MPDZ, Multiple PDZ domain crumbs cell polarity complex component, Macaca fascicularis

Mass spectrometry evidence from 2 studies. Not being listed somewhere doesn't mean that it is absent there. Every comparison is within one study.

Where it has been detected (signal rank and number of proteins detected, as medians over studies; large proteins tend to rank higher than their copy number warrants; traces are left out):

spinal cord; no. 2300 of 5200 (1 study)
liver; no. 2600 of 4300 (1 study)
cerebral cortex; no. 3200 of 5300 (1 study)